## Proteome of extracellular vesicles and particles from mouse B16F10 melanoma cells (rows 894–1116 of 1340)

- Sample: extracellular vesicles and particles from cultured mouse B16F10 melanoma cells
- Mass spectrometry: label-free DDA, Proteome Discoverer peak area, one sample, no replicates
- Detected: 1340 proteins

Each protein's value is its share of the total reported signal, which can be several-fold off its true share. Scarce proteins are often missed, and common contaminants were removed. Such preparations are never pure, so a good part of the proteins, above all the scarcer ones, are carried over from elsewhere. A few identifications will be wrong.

894. Kif5b Kinesin-1 heavy chain [Q61768]; 92 ppm, usual location: cytoplasm and cytoskeleton
895. Abi1 Abl interactor 1 [B7ZCU2]; 92 ppm
896. Tmem63b Transmembrane protein 63B [D3Z2D8]; 92 ppm
897. Eif3b Eukaryotic translation initiation factor 3 subunit B [Q8JZQ9]; 91 ppm, usual location: cytoplasm and stress granule
898. Psmd8 26S proteasome non-ATPase regulatory subunit 8 [Q9CPS5]; 91 ppm
899. Epb41l2 Band 4.1-like protein 2 [O70318]; 91 ppm, usual location: cytoplasm and cytoskeleton
900. Cadm4 Cell adhesion molecule 4 [Q8R464]; 91 ppm, usual location: membrane
901. Gstm5 Glutathione S-transferase Mu 5 [E9PVM7]; 90 ppm
902. Ninj1 Ninjurin-1 [D6RFN5]; 90 ppm
903. Dpp3 Dipeptidyl peptidase 3 [Q99KK7]; 89 ppm, usual location: cytoplasm and cytosol
904. Tm9sf3 Transmembrane 9 superfamily member 3 [Q9ET30]; 89 ppm, usual location: membrane
905. Lrp6 Low-density lipoprotein receptor-related protein 6 [A0A0R4J0A9]; 89 ppm
906. Asl Argininosuccinate lyase [Q91YI0]; 88 ppm
907. Naga Alpha-N-acetylgalactosaminidase [Q9QWR8]; 88 ppm, usual location: lysosome
908. Serbp1 Plasminogen activator inhibitor 1 RNA-binding protein [A0A0N4SV32]; 88 ppm
909. Arpc3 Actin-related protein 2/3 complex subunit 3 [H7BWZ3]; 88 ppm
910. Gjc1 Gap junction gamma-1 protein [P28229]; 88 ppm, usual location: cell membrane and cell junction
911. Asns Asparagine synthetase [glutamine-hydrolyzing] [Q61024]; 88 ppm
912. Dcbld2 Discoidin, CUB and LCCL domain-containing protein 2 [Q91ZV3]; 87 ppm, usual location: membrane
913. Atp6v0a2 V-type proton ATPase 116 kDa subunit a 2 [P15920]; 87 ppm, usual location: cell membrane and endosome membrane
914. Eif4b Eukaryotic translation initiation factor 4B [Q8BGD9]; 87 ppm
915. Upf1 Regulator of nonsense transcripts 1 [Q9EPU0]; 87 ppm, usual location: cytoplasm and p-body
916. Ptpn23 Tyrosine-protein phosphatase non-receptor type 23 [Q6PB44]; 87 ppm, usual location: nucleus and cytoplasm
917. G6pdx Glucose-6-phosphate 1-dehydrogenase X [Q00612]; 87 ppm, usual location: cytoplasm and cytosol
918. Ptp4a2 Protein tyrosine phosphatase type IVA 2 [O70274]; 87 ppm, usual location: cell membrane and early endosome
919. Traf4 TNF receptor-associated factor 4 [Q61382]; 86 ppm, usual location: cytoplasm and nucleus
920. Ppp2r2a Serine/threonine-protein phosphatase 2A 55 kDa regulatory subunit B alpha isoform [Q6P1F6]; 86 ppm
921. Pacsin3 Protein kinase C and casein kinase II substrate protein 3 [Q99JB8]; 85 ppm, usual location: cytoplasm and cell membrane
922. Ctdspl CTD small phosphatase-like protein [G3UXN0]; 85 ppm
923. Fam234b Protein FAM234B [Q8BYI8]; 85 ppm, usual location: membrane and Golgi
924. Idh1 Isocitrate dehydrogenase [NADP] cytoplasmic [O88844]; 85 ppm, usual location: cytoplasm and cytosol
925. Gpr107 Protein GPR107 [Q8BUV8]; 85 ppm, usual location: cell membrane and Golgi
926. Itga9 Integrin alpha-9 [B8JK39]; 85 ppm, usual location: membrane
927. Gipc1 PDZ domain-containing protein GIPC1 [Q9Z0G0]; 85 ppm, usual location: cytoplasm and membrane
928. Aldh1a1 Aldehyde dehydrogenase 1A1 [P24549]; 84 ppm, usual location: cytoplasm and cytosol
929. Psmd1 26S proteasome non-ATPase regulatory subunit 1 [Q3TXS7]; 84 ppm
930. Tecpr1 Tectonin beta-propeller repeat-containing protein 1 [Q80VP0]; 84 ppm, usual location: cytoplasmic vesicle and autophagosome membrane
931. Ssb Lupus La protein homolog [P32067]; 84 ppm, usual location: nucleus
932. Cnnm4 Metal transporter CNNM4 [Q69ZF7]; 84 ppm, usual location: cell membrane
933. Cyrib CYFIP-related Rac1 interactor B [Q921M7]; 84 ppm, usual location: membrane and mitochondrion
934. Tmem67 Meckelin [Q8BR76]; 84 ppm, usual location: cell membrane and endoplasmic reticulum
935. Fxr1 Fragile X mental retardation syndrome-related protein 1 [A0A0H2UH27]; 84 ppm
936. Cpne3 Copine-3 [Q8BT60]; 84 ppm, usual location: nucleus and cytoplasm
937. Rbmxl1 RNA binding motif protein, X-linked-like-1 [Q91VM5]; 83 ppm, usual location: nucleus
938. Psma1 Proteasome subunit alpha type-1 [Q9R1P4]; 83 ppm, usual location: cytoplasm and nucleus
939. Ano6 Anoctamin-6 [Q6P9J9]; 83 ppm, usual location: cell membrane
940. Alcam CD166 antigen [E9Q4G8]; 82 ppm
941. Chmp5 Charged multivesicular body protein 5 [Q9D7S9]; 82 ppm, usual location: cytoplasm and cytosol
942. Pdia4 Protein disulfide-isomerase A4 [P08003]; 82 ppm, usual location: endoplasmic reticulum and melanosome
943. Ipo7 Importin-7 [Q9EPL8]; 82 ppm, usual location: cytoplasm and nucleus
944. Copa Coatomer subunit alpha [Q8CIE6]; 82 ppm, usual location: cytoplasm and Golgi
945. Psma6 Proteasome subunit alpha type-6 [Q9QUM9]; 82 ppm, usual location: cytoplasm and nucleus
946. Marchf7 E3 ubiquitin-protein ligase MARCHF7 [Q9WV66]; 81 ppm, usual location: cytoplasm
947. Hpd 4-hydroxyphenylpyruvate dioxygenase [P49429]; 81 ppm, usual location: cytoplasm and endoplasmic reticulum
948. Gspt1 Eukaryotic peptide chain release factor GTP-binding subunit ERF3A [Q8R050]; 81 ppm
949. Atp9a ATPase, class II, type 9A [Q8C4G3]; 81 ppm
950. Atrn Attractin [Q9WU60]; 81 ppm, usual location: cell membrane
951. H2-K1 H-2 class I histocompatibility antigen, K-K alpha chain [Q3TH01]; 81 ppm
952. Abcc1 Multidrug resistance-associated protein 1 [O35379]; 81 ppm, usual location: cell membrane and basolateral cell membrane
953. Erp44 Endoplasmic reticulum resident protein 44 [Q9D1Q6]; 80 ppm, usual location: endoplasmic reticulum
954. Slc6a8 Transporter [E9Q151]; 80 ppm
955. Fmnl2 Formin-like protein 2 [E9PXE6]; 80 ppm
956. Psmb1 Proteasome subunit beta type-1 [O09061]; 80 ppm, usual location: cytoplasm and nucleus
957. Ifngr1 Interferon gamma receptor 1 [P15261]; 80 ppm, usual location: cell membrane
958. Tom1l1 TOM1-like protein 1 [Q923U0]; 79 ppm, usual location: Golgi and endosome membrane
959. Snx8 Sorting nexin-8 [Q3U0I9]; 79 ppm
960. Aprt Adenine phosphoribosyltransferase [P08030]; 79 ppm, usual location: cytoplasm
961. Pmm2 Phosphomannomutase 2 [Q9Z2M7]; 79 ppm, usual location: cytoplasm
962. Abhd17b Alpha/beta hydrolase domain-containing protein 17B [Q7M759]; 78 ppm, usual location: cell membrane and recycling endosome membrane
963. Crim1 Cysteine-rich motor neuron 1 protein [Q9JLL0]; 77 ppm, usual location: membrane
964. Sppl2a Signal peptide peptidase-like 2A [Q9JJF9]; 77 ppm, usual location: late endosome membrane and lysosome
965. Sept9 Septin 9 [A2A6U3]; 77 ppm
966. Mcm4 DNA replication licensing factor MCM4 [P49717]; 76 ppm, usual location: nucleus and chromosome
967. Daam2 Disheveled-associated activator of morphogenesis 2 [Q80U19]; 76 ppm
968. Adcy7 Adenylate cyclase type 7 [P51829]; 76 ppm, usual location: membrane
969. Gfpt1 Glutamine--fructose-6-phosphate aminotransferase [isomerizing] 1 [P47856]; 75 ppm
970. Stxbp2 Syntaxin-binding protein 2 [Q64324]; 75 ppm
971. Dnajb6 DnaJ homolog subfamily B member 6 [A0A0G2JER9]; 75 ppm
972. Rhod Ras homolog gene family, member D, isoform CRA_b [G3X9Y4]; 75 ppm
973. Nckap1 Nck-associated protein 1 [P28660]; 75 ppm, usual location: cell membrane and cell projection
974. Nectin2 Nectin-2 [P32507]; 75 ppm, usual location: cell membrane
975. Zdhhc5 Palmitoyltransferase ZDHHC5 [Q8VDZ4]; 75 ppm, usual location: cell membrane
976. Naca Nascent polypeptide-associated complex subunit alpha [Q60817]; 75 ppm, usual location: cytoplasm and nucleus
977. Chsy3 Chondroitin sulfate synthase 3 [Q5DTK1]; 74 ppm, usual location: Golgi
978. Ap2a2 AP-2 complex subunit alpha-2 [P17427]; 74 ppm, usual location: cell membrane and membrane
979. Mdh2 Malate dehydrogenase, mitochondrial [P08249]; 73 ppm, usual location: mitochondrion
980. Chp1 Novel protein (1500003O03Rik) [B0R091]; 73 ppm
981. Psma5 Proteasome subunit alpha type-5 [Q9Z2U1]; 73 ppm, usual location: cytoplasm and nucleus
982. Tjp2 Tight junction protein 2 [Q9Z0U1]; 72 ppm, usual location: cell junction and adherens junction
983. Hprt1 Hypoxanthine-guanine phosphoribosyltransferase [P00493]; 72 ppm, usual location: cytoplasm
984. Eif2s3x Eukaryotic translation initiation factor 2 subunit 3, X-linked [Q9Z0N1]; 72 ppm, usual location: cytoplasm and cytosol
985. Psen1 Presenilin-1 [P49769]; 71 ppm, usual location: endoplasmic reticulum and Golgi
986. Eif2s1 Eukaryotic translation initiation factor 2 subunit 1 [Q6ZWX6]; 71 ppm, usual location: cytoplasm and stress granule
987. Hmgb1 High mobility group protein B1 [A0A0J9YUD8]; 71 ppm
988. Ncam1 Neural cell adhesion molecule 1 [E9QB01]; 71 ppm
989. Cat Catalase [P24270]; 71 ppm, usual location: peroxisome
990. Snx2 Sorting nexin-2 [Q9CWK8]; 70 ppm, usual location: early endosome membrane and cell projection
991. Mib1 E3 ubiquitin-protein ligase MIB1 [Q80SY4]; 70 ppm, usual location: cytoplasm and cytoskeleton
992. Cnn3 Calponin [A0A0G2JDV8]; 70 ppm
993. Mat1a S-adenosylmethionine synthase isoform type-1 [Q91X83]; 70 ppm
994. Aldh8a1 2-aminomuconic semialdehyde dehydrogenase [Q8BH00]; 70 ppm, usual location: cytoplasm
995. Abcf1 ATP-binding cassette sub-family F member 1 [Q6P542]; 70 ppm, usual location: cytoplasm and nucleus
996. Adh5 Alcohol dehydrogenase class-3 [P28474]; 70 ppm, usual location: cytoplasm
997. Akr1e1 Protein Akr1e1 [Q8CEB6]; 70 ppm
998. Dnm3 Dynamin-3 [E9QLL2]; 69 ppm
999. Palm Paralemmin-1 [Q9Z0P4]; 69 ppm, usual location: cell membrane and cell projection
1000. Gabarap Gamma-aminobutyric acid receptor-associated protein [Q9DCD6]; 69 ppm, usual location: cytoplasmic vesicle and autophagosome membrane
1001. Adcy3 Adenylate cyclase 3 [B8JK56]; 69 ppm
1002. Celf2 CUGBP Elav-like family member 2 [S4R2L5]; 68 ppm
1003. Mdfic MyoD family inhibitor domain-containing protein [A0A087WPB2]; 68 ppm
1004. Pfas Phosphoribosylformylglycinamidine synthase [Q5SUR0]; 68 ppm, usual location: cytoplasm
1005. Hnrnpc Heterogeneous nuclear ribonucleoproteins C1/C2 [Q9Z204]; 67 ppm, usual location: nucleus
1006. Erbb2ip Erbb2ip protein [B2RUJ2]; 67 ppm
1007. B2m Beta-2-microglobulin [P01887]; 67 ppm, usual location: secreted
1008. Stard9 StAR-related lipid transfer protein 9 [Q80TF6]; 67 ppm, usual location: cytoplasm and cytoskeleton
1009. Picalm Phosphatidylinositol-binding clathrin assembly protein [Q7M6Y3]; 67 ppm, usual location: cell membrane and membrane
1010. Eml2 Echinoderm microtubule-associated protein-like 2 [Q7TNG5]; 66 ppm, usual location: cytoplasm and cytoskeleton
1011. Lamtor2 Ragulator complex protein LAMTOR2 [Q9JHS3]; 66 ppm, usual location: late endosome membrane and lysosome
1012. Mcm7 DNA replication licensing factor MCM7 [Q61881]; 66 ppm, usual location: nucleus and chromosome
1013. Tars1 Threonine--tRNA ligase 1, cytoplasmic [Q9D0R2]; 66 ppm, usual location: cytoplasm
1014. Rpl24 Large ribosomal subunit protein eL24 [Q8BP67]; 66 ppm, usual location: cytoplasm
1015. Jag1 Protein jagged-1 [Q9QXX0]; 66 ppm, usual location: membrane and cell membrane
1016. Lasp1 LIM and SH3 domain protein 1 [A2A6G6]; 66 ppm
1017. Plxnb1 Plexin-B1 [Q8CJH3]; 65 ppm, usual location: cell membrane
1018. Clstn1 Calsyntenin-1 [Q9EPL2]; 65 ppm, usual location: postsynaptic cell membrane and endoplasmic reticulum
1019. Clcn7 H(+)/Cl(-) exchange transporter 7 [O70496]; 65 ppm, usual location: lysosome
1020. Sptlc2 Serine palmitoyltransferase 2 [P97363]; 65 ppm, usual location: endoplasmic reticulum
1021. Ccn1 CCN family member 1 [P18406]; 65 ppm, usual location: secreted
1022. Tmed9 Transmembrane emp24 domain-containing protein 9 [Q99KF1]; 65 ppm, usual location: endoplasmic reticulum and Golgi
1023. Cad Protein Cad [E9QAI5]; 65 ppm
1024. Atp11c Probable phospholipid-transporting ATPase 11C [E9QKK8]; 65 ppm
1025. Uroc1 Urocanate hydratase [Q8VC12]; 65 ppm
1026. Tmem127 Transmembrane protein 127 [G3UXI2]; 65 ppm
1027. Gabarapl1 Gamma-aminobutyric acid receptor-associated protein-like 1 [Q8R3R8]; 64 ppm, usual location: cytoplasmic vesicle and autophagosome
1028. Snrnp70 U1 small nuclear ribonucleoprotein 70 kDa [A0A0U1RQ69]; 63 ppm
1029. Optn Optineurin [Q8K3K8]; 63 ppm, usual location: cytoplasm and perinuclear region
1030. Cdca3 Cell division cycle-associated protein 3 [Q99M54]; 63 ppm, usual location: cytoplasm and cytosol
1031. Ddb1 DNA damage-binding protein 1 [Q3U1J4]; 63 ppm, usual location: cytoplasm and nucleus
1032. Scrib Protein scribble homolog [Q80U72]; 63 ppm, usual location: cell membrane and cell junction
1033. Lgals9 Galectin-9 [B1AQR8]; 63 ppm
1034. Scfd1 Sec1 family domain-containing protein 1 [Q8BRF7]; 63 ppm, usual location: cytoplasm and endoplasmic reticulum
1035. Man2a1 Alpha-mannosidase 2 [P27046]; 62 ppm, usual location: Golgi
1036. Nisch Nischarin [F6PY46]; 62 ppm
1037. Ggt7 Glutathione hydrolase 7 [Q99JP7]; 62 ppm, usual location: membrane
1038. Vasp Vasodilator-stimulated phosphoprotein [P70460]; 61 ppm, usual location: cytoplasm and cytoskeleton
1039. Lmbrd2 G-protein coupled receptor-associated protein LMBRD2 [Q8C561]; 61 ppm, usual location: cell membrane
1040. Plod3 Multifunctional procollagen lysine hydroxylase and glycosyltransferase LH3 [Q9R0E1]; 61 ppm, usual location: rough endoplasmic reticulum and endoplasmic reticulum
1041. Tardbp TAR DNA-binding protein 43 [A0A087WQA5]; 61 ppm
1042. Spred1 Sprouty-related, EVH1 domain-containing protein 1 [Q924S8]; 61 ppm, usual location: cell membrane and membrane
1043. Pgs1 CDP-diacylglycerol--glycerol-3-phosphate 3-phosphatidyltransferase, mitochondrial [Q8BHF7]; 60 ppm, usual location: mitochondrion
1044. Psmb6 Proteasome subunit beta type-6 [Q60692]; 60 ppm, usual location: cytoplasm and nucleus
1045. Zc3hav1 Zinc finger CCCH-type antiviral protein 1 [Q3UPF5]; 60 ppm, usual location: cytoplasm and nucleus
1046. H2-D1 H-2 class I histocompatibility antigen, D-B alpha chain [P01899]; 60 ppm, usual location: membrane
1047. Uevld Ubiquitin-conjugating enzyme E2 variant 3 [Q3U1V6]; 60 ppm
1048. Vps36 Vacuolar protein-sorting-associated protein 36 [Q91XD6]; 60 ppm, usual location: cytoplasm and endosome
1049. Slc9a8 Sodium/hydrogen exchanger [A2A464]; 60 ppm
1050. Arhgap1 Rho GTPase-activating protein 1 [Q5FWK3]; 59 ppm, usual location: cytoplasm
1051. Pfkp 6-phosphofructokinase [Q8C605]; 59 ppm
1052. Adam17 Disintegrin and metalloproteinase domain-containing protein 17 [Q9Z0F8]; 59 ppm, usual location: cell membrane and secreted
1053. Otub1 Ubiquitin thioesterase OTUB1 [D3YWF6]; 59 ppm
1054. Bgn Biglycan [P28653]; 59 ppm, usual location: secreted and extracellular space
1055. Trpv2 Transient receptor potential cation channel subfamily V member 2 [Q9WTR1]; 59 ppm, usual location: cell membrane and cytoplasm
1056. Dlgap4 Disks large-associated protein 4 [B7ZNS2]; 59 ppm
1057. Gsk3b Glycogen synthase kinase-3 beta [Q9WV60]; 59 ppm, usual location: cytoplasm and nucleus
1058. Paics Bifunctional phosphoribosylaminoimidazole carboxylase/phosphoribosylaminoimidazole succinocarboxamide synthetase [Q9DCL9]; 58 ppm
1059. Septin8 Septin-8 [Q8CHH9]; 58 ppm, usual location: cytoplasm and cytoskeleton
1060. Ruvbl2 RuvB-like 2 [Q9WTM5]; 58 ppm, usual location: nucleus and nucleoplasm
1061. Eftud2 116 kDa U5 small nuclear ribonucleoprotein component [G3UZ34]; 58 ppm
1062. Drg1 Developmentally-regulated GTP-binding protein 1 [P32233]; 58 ppm, usual location: nucleus and cytoplasm
1063. Tbc1d15 TBC1 domain family member 15 [Q9CXF4]; 58 ppm, usual location: cytoplasm
1064. Aimp1 Aminoacyl tRNA synthase complex-interacting multifunctional protein 1 [P31230]; 58 ppm, usual location: nucleus and cytoplasm
1065. Adsl Adenylosuccinate lyase [P54822]; 57 ppm
1066. Lrrc8a Volume-regulated anion channel subunit LRRC8A [Q80WG5]; 57 ppm, usual location: cell membrane and lysosome
1067. Eef1e1 Eukaryotic translation elongation factor 1 epsilon-1 [Q9D1M4]; 57 ppm, usual location: cytoplasm and nucleus
1068. Pdlim5 ENH isoform 1b [D9J2Z9]; 56 ppm
1069. Cyb5r3 NADH-cytochrome b5 reductase 3 [F2Z3V0]; 56 ppm
1070. Calu Calumenin [G3UWV3]; 56 ppm
1071. Dnm2 Dynamin-2 [Q3T9X3]; 56 ppm
1072. Pafah1b2 Platelet-activating factor acetylhydrolase IB subunit alpha2 [Q61206]; 56 ppm, usual location: cytoplasm
1073. Lrrc59 Leucine-rich repeat-containing protein 59 [Q922Q8]; 56 ppm, usual location: microsome membrane and endoplasmic reticulum
1074. Psmb3 Proteasome subunit beta type-3 [Q9R1P1]; 55 ppm, usual location: cytoplasm and nucleus
1075. Nars1 Asparagine--tRNA ligase, cytoplasmic [Q8BP47]; 55 ppm, usual location: cytoplasm
1076. Copb1 Coatomer subunit beta [Q9JIF7]; 55 ppm, usual location: cytoplasm and Golgi
1077. Srsf7 Serine/arginine-rich splicing factor 7 [Q8BL97]; 55 ppm, usual location: nucleus and cytoplasm
1078. Cpne1 Copine-1 [B7ZCP6]; 55 ppm
1079. Dhx15 Pre-mRNA-splicing factor ATP-dependent RNA helicase DHX15 [A0A0G2JG10]; 55 ppm
1080. Pls3 Plastin-3 [Q99K51]; 55 ppm, usual location: cytoplasm
1081. Wbp1l WW domain binding protein 1-like [Q8BGW2]; 55 ppm, usual location: membrane
1082. Srsf6 Serine/arginine-rich splicing factor 6 [Q3TWW8]; 54 ppm, usual location: nucleus
1083. Ifnar1 Interferon alpha/beta receptor 1 [P33896]; 54 ppm, usual location: cell membrane and late endosome
1084. Me1 Malic enzyme [Q3TQP6]; 54 ppm
1085. Cpe Carboxypeptidase E [Q00493]; 54 ppm, usual location: cytoplasmic vesicle and secretory vesicle
1086. Tmc8 Transmembrane channel-like 8 [B0QZP7]; 54 ppm
1087. Hnrnpdl Heterogeneous nuclear ribonucleoprotein D-like [Q9Z130]; 54 ppm, usual location: nucleus and cytoplasm
1088. Bpnt1 3'(2'),5'-bisphosphate nucleotidase 1 [Q9Z0S1]; 54 ppm
1089. St3gal4 CMP-N-acetylneuraminate-beta-galactosamide-alpha-2,3-sialyltransferase 4 [Q91Y74]; 54 ppm, usual location: Golgi
1090. Kif14 Protein Kif14 [E9Q3T3]; 54 ppm
1091. Capn2 Calpain-2 catalytic subunit [O08529]; 53 ppm, usual location: cytoplasm and cell membrane
1092. Ppp1r7 Protein phosphatase 1 regulatory subunit 7 [Q3UM45]; 53 ppm, usual location: nucleus
1093. Dnajb1 DnaJ homolog subfamily B member 1 [Q9QYJ3]; 53 ppm, usual location: cytoplasm and nucleus
1094. Keap1 Kelch-like ECH-associated protein 1 [Q9Z2X8]; 53 ppm, usual location: cytoplasm and nucleus
1095. Srpk1 SRSF protein kinase 1 [O70551]; 52 ppm, usual location: cytoplasm and nucleus
1096. Eif4e Eukaryotic translation initiation factor 4E [A0A0G2JG98]; 52 ppm
1097. Cr1l Complement component receptor 1-like protein [A0A0A6YY75]; 52 ppm
1098. Glipr2 Golgi-associated plant pathogenesis-related protein 1 [Q9CYL5]; 52 ppm, usual location: Golgi
1099. Syt11 Synaptotagmin-11 [S4R1M8]; 52 ppm
1100. Steap2 MCG2960, isoform CRA_a [D3YUM6]; 52 ppm
1101. Ccdc50 Coiled-coil domain-containing protein 50 [Q810U5]; 52 ppm, usual location: cytoplasm
1102. Ptpmt1 Phosphatidylglycerophosphatase and protein-tyrosine phosphatase 1 [Q66GT5]; 52 ppm, usual location: mitochondrion
1103. Smpd1 Sphingomyelin phosphodiesterase [Q04519]; 52 ppm, usual location: lysosome and lipid droplet
1104. Smurf2 E3 ubiquitin-protein ligase SMURF2 [A2A5Z6]; 51 ppm, usual location: nucleus and cytoplasm
1105. Crkl Crk-like protein [P47941]; 51 ppm
1106. Gfus GDP-L-fucose synthase [P23591]; 51 ppm
1107. Vangl1 Vang-like protein 1 [Q3UXU7]; 51 ppm
1108. Ccdc69 Coiled-coil domain-containing protein 69 [Q3TCJ8]; 50 ppm, usual location: cytoplasm and cytoskeleton
1109. Tmem192 Transmembrane protein 192 [Q9CXT7]; 50 ppm, usual location: lysosome and late endosome
1110. Kars1 Lysine--tRNA ligase [Q99MN1]; 50 ppm, usual location: cytoplasm and cytosol
1111. Crk Adapter molecule crk [Q8JZR2]; 50 ppm
1112. Clcn6 H(+)/Cl(-) exchange transporter 6 [O35454]; 50 ppm, usual location: late endosome membrane
1113. Sdc4 Syndecan-4 [O35988]; 50 ppm, usual location: membrane and secreted
1114. Scarf2 Scavenger receptor class F member 2 [P59222]; 49 ppm, usual location: membrane
1115. Tnip1 TNFAIP3-interacting protein 1 [D3Z2W0]; 49 ppm
1116. Hmgb2 High mobility group protein B2 [P30681]; 48 ppm, usual location: nucleus and chromosome